# Mus musculus Abcg4 ATP-binding cassette subfamily G member 4 [Q91WA9]

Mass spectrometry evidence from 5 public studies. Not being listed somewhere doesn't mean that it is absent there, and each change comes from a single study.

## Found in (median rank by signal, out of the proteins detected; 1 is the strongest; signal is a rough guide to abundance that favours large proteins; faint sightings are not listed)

- reticulocytes  no. 840 of 2000 (1 study)
- spleen  no. 3600 of 8300 (2 studies, 3400 to 3700)
- hippocampus  no. 3900 of 6800 (1 study)
- cortex  no. 3900 of 6700 (1 study)

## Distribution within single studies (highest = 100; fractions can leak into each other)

- liver 100, kidney 61, brain 13

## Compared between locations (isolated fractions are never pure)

- Mus musculus | kidney vs brain | 4.7-fold higher (n=2)
- Mus musculus | liver vs brain | 7.8-fold higher (n=2)